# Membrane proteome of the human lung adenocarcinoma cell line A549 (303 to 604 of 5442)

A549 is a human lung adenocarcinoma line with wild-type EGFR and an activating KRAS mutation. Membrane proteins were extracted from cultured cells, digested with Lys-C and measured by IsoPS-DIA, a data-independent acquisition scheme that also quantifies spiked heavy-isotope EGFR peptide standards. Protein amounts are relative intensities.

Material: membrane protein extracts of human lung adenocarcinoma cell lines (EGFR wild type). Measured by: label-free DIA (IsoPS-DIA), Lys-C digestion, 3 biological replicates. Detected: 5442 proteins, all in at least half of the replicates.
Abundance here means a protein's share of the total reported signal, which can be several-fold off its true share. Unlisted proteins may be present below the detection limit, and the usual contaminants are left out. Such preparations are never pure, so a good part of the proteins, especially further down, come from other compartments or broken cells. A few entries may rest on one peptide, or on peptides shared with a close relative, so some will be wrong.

- QSOX2: 0.066%, usual location: membrane and secreted
- TMCO1: 0.065%, usual location: endoplasmic reticulum and Golgi
- SPCS3: 0.065%, usual location: endoplasmic reticulum
- GLG1: 0.065%, usual location: Golgi and cytoplasm
- UQCRFS1: 0.065%, usual location: mitochondrion
- ACTN1: 0.064%, usual location: cytoplasm and cytoskeleton
- PGD: 0.064%, usual location: cytoplasm
- ERMP1: 0.063%, usual location: endoplasmic reticulum
- PRKCSH: 0.063%, usual location: endoplasmic reticulum
- ATL3: 0.063%, usual location: endoplasmic reticulum
- PRDX1: 0.063%, usual location: cytoplasm and melanosome
- SEC61G: 0.062%, usual location: endoplasmic reticulum
- YME1L1: 0.062%, usual location: mitochondrion
- HSP90AB4P: 0.062%, usual location: cytoplasm
- TM9SF1: 0.061%, usual location: lysosome and cytoplasmic vesicle
- SQOR: 0.061%, usual location: mitochondrion
- FLOT1: 0.061%, usual location: cell membrane and endosome
- ACBD5: 0.061%, usual location: peroxisome
- ARL6IP5: 0.061%, usual location: endoplasmic reticulum and cell membrane
- TSPO: 0.061%, usual location: mitochondrion
- PRDX3: 0.06%, usual location: mitochondrion and cytoplasm
- UQCRB: 0.06%, usual location: mitochondrion
- RAB8A: 0.06%, usual location: cell membrane and Golgi
- MYO1C: 0.06%, usual location: cytoplasm and nucleus
- RPL6: 0.059%, usual location: cytoplasm and cytosol
- SLC30A1: 0.059%, usual location: cell membrane and basolateral cell membrane
- PLXNB2: 0.059%, usual location: cell membrane
- RPS7: 0.059%, usual location: cytoplasm and cytoskeleton
- CYP20A1: 0.059%, usual location: membrane
- RPS8: 0.059%, usual location: cytoplasm and membrane
- SLC35A4: 0.058%, usual location: mitochondrion
- HNRNPK: 0.058%, usual location: cytoplasm and nucleus
- PCYOX1: 0.058%, usual location: lysosome
- NCEH1: 0.058%, usual location: cell membrane and microsome
- NOMO1: 0.057%, usual location: endoplasmic reticulum
- NPC1: 0.057%, usual location: late endosome membrane and lysosome
- RPL23: 0.057%, usual location: cytoplasm
- SLC1A5: 0.057%, usual location: cell membrane and melanosome
- NDUFA3: 0.057%, usual location: mitochondrion
- RPL8: 0.056%, usual location: cytoplasm
- GNAI3: 0.056%, usual location: cytoplasm and cell membrane
- SLC16A3: 0.056%, usual location: cell membrane and basolateral cell membrane
- RDH11: 0.056%, usual location: endoplasmic reticulum
- GOLM2: 0.055%, usual location: membrane
- MRPL11: 0.054%, usual location: mitochondrion
- PDHB: 0.054%, usual location: mitochondrion
- NDUFB10: 0.054%, usual location: mitochondrion
- YIPF5: 0.054%, usual location: endoplasmic reticulum and Golgi
- H1-2: 0.054%, usual location: nucleus and chromosome
- RPS25: 0.054%, usual location: cytoplasm
- CTNND1: 0.054%, usual location: cell junction and adherens junction
- PDIA4: 0.054%, usual location: endoplasmic reticulum and melanosome
- RAB13: 0.054%, usual location: cell membrane and cytoplasmic vesicle membrane
- DLAT: 0.053%, usual location: mitochondrion
- PDIA6: 0.053%, usual location: endoplasmic reticulum and cell membrane
- CA12: 0.053%, usual location: membrane and cell membrane
- NUCB2: 0.053%, usual location: Golgi and membrane
- RPL24: 0.053%, usual location: cytoplasm
- GALNT4: 0.053%, usual location: Golgi
- RPL35A: 0.053%, usual location: cytoplasm
- SSR3: 0.053%, usual location: endoplasmic reticulum
- ABCC4: 0.053%, usual location: basolateral cell membrane and apical cell membrane
- MAN2A1: 0.053%, usual location: Golgi
- LDHB: 0.053%, usual location: cytoplasm and mitochondrion
- NRAS: 0.052%, usual location: cell membrane and Golgi
- TMED7: 0.052%, usual location: endoplasmic reticulum and Golgi
- COMT: 0.052%, usual location: cytoplasm and cell membrane
- LPCAT3: 0.052%, usual location: endoplasmic reticulum
- AFG3L2: 0.052%, usual location: mitochondrion
- SLC23A2: 0.051%, usual location: cell membrane
- TMEM30A: 0.051%, usual location: membrane and cell membrane
- SYNJ2BP: 0.051%, usual location: mitochondrion
- TSPAN13/TSPAN31: 0.05%, usual location: membrane
- TKT: 0.05%
- RPL32: 0.05%, usual location: cytoplasm
- TOMM5: 0.049%, usual location: mitochondrion
- TSPAN15: 0.049%, usual location: cell membrane and late endosome membrane
- MYBPC1: 0.049%
- HSPA1A/HSPA1B: 0.049%, usual location: cytoplasm and nucleus
- TGOLN2: 0.049%, usual location: cell membrane and Golgi
- TUBB4A: 0.048%, usual location: cytoplasm and cytoskeleton
- ECH1: 0.048%, usual location: mitochondrion and peroxisome
- FUS: 0.048%, usual location: nucleus
- NSDHL: 0.048%, usual location: endoplasmic reticulum and lipid droplet
- MYH16: 0.048%
- ALDH2: 0.047%, usual location: mitochondrion
- SLC39A10: 0.047%, usual location: cell membrane and apical cell membrane
- SEC63: 0.047%, usual location: endoplasmic reticulum
- SYNGR2: 0.047%, usual location: cytoplasmic vesicle membrane and cytoplasmic vesicle
- CYB5R1: 0.047%, usual location: membrane
- HNRNPU: 0.047%, usual location: nucleus and chromosome
- PDHA1: 0.047%, usual location: mitochondrion
- SNAP23: 0.046%, usual location: cell membrane and synapse
- AIFM1: 0.046%, usual location: mitochondrion and cytoplasm
- RPS4X: 0.046%, usual location: cytoplasm and nucleus
- DHRS7: 0.046%, usual location: endoplasmic reticulum
- CD44: 0.046%, usual location: cell membrane and cell projection
- MIA3: 0.046%, usual location: endoplasmic reticulum
- ESYT1: 0.046%, usual location: endoplasmic reticulum and cell membrane
- RAB9A: 0.046%, usual location: cell membrane and endoplasmic reticulum
- TM9SF4: 0.046%, usual location: membrane and Golgi
- RPS20: 0.045%, usual location: cytoplasm
- UGDH: 0.045%
- HSD17B10: 0.045%, usual location: mitochondrion
- RAN: 0.045%, usual location: nucleus and cytoplasm
- STIM1: 0.044%, usual location: cell membrane and endoplasmic reticulum
- IGF2R: 0.044%, usual location: Golgi and endosome membrane
- LAMB1: 0.044%, usual location: secreted and extracellular space
- MAGT1: 0.044%, usual location: cell membrane and endoplasmic reticulum
- ERP44: 0.044%, usual location: endoplasmic reticulum
- TMX2: 0.044%, usual location: endoplasmic reticulum and mitochondrion
- TMEM97: 0.044%, usual location: rough endoplasmic reticulum membrane and nucleus
- EMC3: 0.043%, usual location: endoplasmic reticulum
- FUNDC2: 0.043%, usual location: mitochondrion and nucleus
- ECE1: 0.043%, usual location: cell membrane
- SLC4A7: 0.043%, usual location: basolateral cell membrane and apical cell membrane
- MTCH1: 0.043%, usual location: mitochondrion
- SCO1: 0.043%, usual location: mitochondrion
- ACO2: 0.042%, usual location: mitochondrion
- RAB1A: 0.042%, usual location: Golgi and endoplasmic reticulum
- PON3: 0.042%, usual location: secreted and extracellular space
- KRT7: 0.042%, usual location: cytoplasm
- CLCN7: 0.042%, usual location: lysosome
- SEC62: 0.042%, usual location: endoplasmic reticulum
- ALG8: 0.042%, usual location: endoplasmic reticulum
- RALA: 0.042%, usual location: cell membrane and cleavage furrow
- COX8A: 0.042%, usual location: mitochondrion
- ATP1A2: 0.041%, usual location: membrane and cell membrane
- HNRNPA2B1: 0.041%, usual location: nucleus and nucleoplasm
- SCAMP4: 0.041%, usual location: membrane
- RPL26: 0.041%, usual location: cytoplasm
- VIM: 0.041%, usual location: cytoplasm and cytoskeleton
- ACLY: 0.041%, usual location: cytoplasm and cytosol
- CCT3: 0.041%, usual location: cytoplasm
- RPLP0: 0.041%, usual location: nucleus and cytoplasm
- ANK2: 0.041%, usual location: cytoplasm and cytoskeleton
- EMC4: 0.04%, usual location: endoplasmic reticulum
- GLS: 0.04%, usual location: mitochondrion and cytoplasm
- MRPL47: 0.04%, usual location: mitochondrion
- VAMP7: 0.04%, usual location: cytoplasmic vesicle and secretory vesicle membrane
- PEX11B: 0.04%, usual location: peroxisome
- SCAMP1: 0.04%, usual location: Golgi and recycling endosome membrane
- CXADR: 0.04%, usual location: cell membrane and basolateral cell membrane
- RPS19: 0.04%, usual location: cytoplasm and nucleus
- ARL1: 0.039%, usual location: Golgi and membrane
- COA3: 0.039%, usual location: mitochondrion
- COX7A2L: 0.039%, usual location: mitochondrion
- RHOT2: 0.039%, usual location: mitochondrion
- RAB32: 0.039%, usual location: mitochondrion and cytoplasmic vesicle
- SLC7A11: 0.039%, usual location: cell membrane and cell projection
- SLC26A2: 0.038%, usual location: cell membrane and apical cell membrane
- ACAT1: 0.038%, usual location: mitochondrion
- ATP6V0A1: 0.038%, usual location: cytoplasmic vesicle and clathrin-coated vesicle membrane
- FNDC3A: 0.038%, usual location: Golgi
- MVP: 0.038%, usual location: cytoplasm and nucleus
- DARS2: 0.038%, usual location: mitochondrion
- YIPF4: 0.038%, usual location: Golgi
- STT3A: 0.038%, usual location: endoplasmic reticulum
- STOML2: 0.038%, usual location: cell membrane and mitochondrion
- RPL22: 0.038%, usual location: cytoplasm
- PPIA: 0.037%, usual location: cytoplasm and secreted
- CNP: 0.037%, usual location: membrane and melanosome
- MRPL20: 0.037%, usual location: mitochondrion
- SPCS2: 0.037%, usual location: endoplasmic reticulum
- RHOG: 0.037%, usual location: cell membrane
- CPS1: 0.037%, usual location: mitochondrion and nucleus
- XRCC5: 0.037%, usual location: nucleus and nucleolus
- RPS3A: 0.037%, usual location: cytoplasm and nucleus
- RPL10A: 0.037%, usual location: cytoplasm
- TSPAN14: 0.037%, usual location: cell membrane
- MRPS5: 0.037%, usual location: mitochondrion
- HSPA6: 0.037%
- MTR: 0.037%, usual location: cytoplasm
- DHX9: 0.037%, usual location: nucleus and nucleoplasm
- PRDX5: 0.036%, usual location: mitochondrion and cytoplasm
- CEMIP2: 0.036%, usual location: cell membrane
- PTGFRN: 0.036%, usual location: endoplasmic reticulum and Golgi
- RHOA: 0.036%, usual location: cell membrane and cytoplasm
- CERS2: 0.036%, usual location: endoplasmic reticulum
- TMED4: 0.036%, usual location: endoplasmic reticulum
- SGPL1: 0.036%, usual location: endoplasmic reticulum
- APP: 0.036%, usual location: cell membrane and membrane
- TAP2: 0.036%, usual location: endoplasmic reticulum
- RPS2: 0.036%, usual location: cytoplasm and nucleus
- NDUFAF4: 0.036%, usual location: mitochondrion and membrane
- TMEM14C: 0.036%, usual location: mitochondrion
- IARS2: 0.035%, usual location: mitochondrion
- GOT2: 0.035%, usual location: mitochondrion and cell membrane
- ANO10: 0.035%, usual location: cell membrane
- GGT1: 0.035%, usual location: cell membrane
- NDUFC2: 0.035%, usual location: mitochondrion
- EEF2: 0.035%, usual location: cytoplasm and nucleus
- RABAC1: 0.035%, usual location: cell membrane and cytoplasm
- IGF1R: 0.035%, usual location: cell membrane
- VAT1: 0.035%, usual location: cytoplasm and mitochondrion
- MFSD10: 0.035%, usual location: nucleus and cell membrane
- ATP6AP2: 0.035%, usual location: endoplasmic reticulum and lysosome
- RPS11: 0.035%, usual location: cytoplasm and nucleus
- TOR1AIP2: 0.035%, usual location: endoplasmic reticulum and nucleus
- RPL15: 0.035%, usual location: cytoplasm
- DPM1: 0.035%, usual location: endoplasmic reticulum
- BCL2L13: 0.035%, usual location: mitochondrion and nucleus
- ALDH1A3: 0.035%, usual location: cytoplasm
- EEF1G: 0.034%
- YWHAZ: 0.034%, usual location: cytoplasm and melanosome
- YES1: 0.034%, usual location: cell membrane and cytoplasm
- STEAP1: 0.034%, usual location: endosome membrane and cell membrane
- SUCLG1: 0.034%, usual location: mitochondrion
- SHMT2: 0.034%, usual location: mitochondrion and cytoplasm
- RTN3: 0.034%, usual location: endoplasmic reticulum and Golgi
- STOM: 0.034%, usual location: cell membrane and cytoplasm
- FITM2: 0.034%, usual location: endoplasmic reticulum
- PLEC: 0.034%, usual location: cytoplasm and cytoskeleton
- ALDH3A1: 0.034%, usual location: cytoplasm
- B4GALT4: 0.034%, usual location: Golgi and secreted
- RPS6: 0.033%, usual location: cytoplasm and nucleus
- TMED5: 0.033%, usual location: endoplasmic reticulum and Golgi
- ALDOA: 0.033%, usual location: cytoplasm and myofibril
- MBOAT7: 0.033%, usual location: endoplasmic reticulum
- COX14: 0.033%, usual location: mitochondrion
- H2AC11/H2AC7/H2AC12/…: 0.033%, usual location: nucleus and chromosome
- PIGS: 0.033%, usual location: endoplasmic reticulum
- GPRC5A: 0.033%, usual location: cell membrane and cytoplasmic vesicle membrane
- LGALS8: 0.033%, usual location: cytoplasmic vesicle and cytoplasm
- HSP90AA1: 0.033%, usual location: nucleus and cytoplasm
- GOLIM4: 0.033%, usual location: Golgi and endosome membrane
- PGK1: 0.033%, usual location: cytoplasm and cytosol
- ENO1: 0.033%, usual location: cytoplasm and cell membrane
- SPTLC2: 0.033%, usual location: endoplasmic reticulum
- TGM2: 0.033%, usual location: cytoplasm and cytosol
- HACD2: 0.033%, usual location: endoplasmic reticulum
- AKR1B1: 0.033%, usual location: cytoplasm
- AHNAK2: 0.032%, usual location: nucleus
- CHMP6: 0.032%, usual location: endomembrane system and endosome membrane
- TMEM126A: 0.032%, usual location: mitochondrion
- RPL14: 0.032%, usual location: cytoplasm
- IDH3B: 0.032%, usual location: mitochondrion
- BCS1L: 0.032%, usual location: mitochondrion
- SEC11A: 0.032%, usual location: endoplasmic reticulum
- LGALS1: 0.032%, usual location: secreted and extracellular space
- JUP: 0.032%, usual location: cell junction and adherens junction
- KRAS: 0.032%, usual location: cell membrane and endomembrane system
- NUP210: 0.032%, usual location: nucleus and nuclear pore complex
- UBIAD1: 0.032%, usual location: endoplasmic reticulum and Golgi
- DLD: 0.032%, usual location: mitochondrion and nucleus
- DNAJC11: 0.031%, usual location: mitochondrion
- HNRNPA1: 0.031%, usual location: nucleus and cytoplasm
- ALDH18A1: 0.031%, usual location: mitochondrion
- ABCB6: 0.031%, usual location: cell membrane and mitochondrion
- DDX5: 0.031%, usual location: nucleus and nucleolus
- TM9SF2: 0.031%, usual location: endosome membrane and Golgi
- TMEM230: 0.031%, usual location: membrane and Golgi
- MRPL44: 0.031%, usual location: mitochondrion
- ANXA4: 0.031%, usual location: zymogen granule membrane
- RAP1A: 0.031%, usual location: cell membrane and cytoplasm
- OPA1: 0.031%, usual location: mitochondrion
- TNFRSF10A: 0.031%, usual location: cell membrane and membrane raft
- RAB21: 0.03%, usual location: endoplasmic reticulum and Golgi
- SLC67A1: 0.03%, usual location: apical cell membrane
- BASP1: 0.03%, usual location: cell membrane and cell projection
- RPL19: 0.03%, usual location: cytoplasm
- ABCC2: 0.03%, usual location: apical cell membrane
- PEX14: 0.03%, usual location: peroxisome
- GGH: 0.03%, usual location: secreted and extracellular space
- TXNDC5: 0.03%, usual location: endoplasmic reticulum
- ATAD3B: 0.03%, usual location: mitochondrion
- OSTC: 0.03%, usual location: endoplasmic reticulum and membrane
- EBP: 0.03%, usual location: endoplasmic reticulum and nucleus
- RDX: 0.03%, usual location: cell membrane and cytoplasm
- SERPINH1: 0.03%, usual location: endoplasmic reticulum
- PIGG: 0.03%, usual location: endoplasmic reticulum
- TSFM: 0.03%, usual location: mitochondrion
- HEXB: 0.029%, usual location: lysosome and cytoplasmic vesicle
- NDUFA12: 0.029%, usual location: mitochondrion
- HSPB1: 0.029%, usual location: cytoplasm and nucleus
- STX12: 0.029%, usual location: endosome membrane and Golgi
- ACSL1: 0.029%, usual location: mitochondrion and peroxisome
- ITGB4: 0.029%, usual location: cell membrane and cell junction
- SPTAN1: 0.029%, usual location: cytoplasm and cytoskeleton
- CCPG1: 0.029%, usual location: cytoplasmic granule membrane
- ALDH1B1: 0.029%, usual location: mitochondrion
- RAB11B: 0.029%, usual location: recycling endosome membrane and cytoplasmic vesicle
- FAM20B: 0.028%, usual location: Golgi
- OCLN: 0.028%, usual location: cell membrane and cell junction
- ABHD12: 0.028%, usual location: endoplasmic reticulum
- G6PD: 0.028%, usual location: cytoplasm and cytosol
- ILVBL: 0.028%, usual location: endoplasmic reticulum
- MRPL45: 0.028%, usual location: mitochondrion
- GNG5: 0.028%, usual location: cell membrane
- PTPRJ: 0.028%, usual location: cell membrane and cell projection
- RPL28: 0.028%, usual location: cytoplasm
- FAM162A: 0.027%, usual location: mitochondrion
- RAB35: 0.027%, usual location: cell membrane and membrane
- CD109: 0.027%, usual location: cell membrane
- CHCHD3: 0.027%, usual location: mitochondrion and cytoplasm
- DAG1: 0.027%, usual location: secreted and extracellular space
- STEAP2: 0.027%, usual location: endosome membrane and cell membrane
- DECR1: 0.027%, usual location: mitochondrion
- SLC25A12: 0.027%, usual location: mitochondrion
- RAP2B: 0.027%, usual location: recycling endosome membrane
- ITPR3: 0.027%, usual location: endoplasmic reticulum and cytoplasmic vesicle
- CNNM3: 0.027%, usual location: cell membrane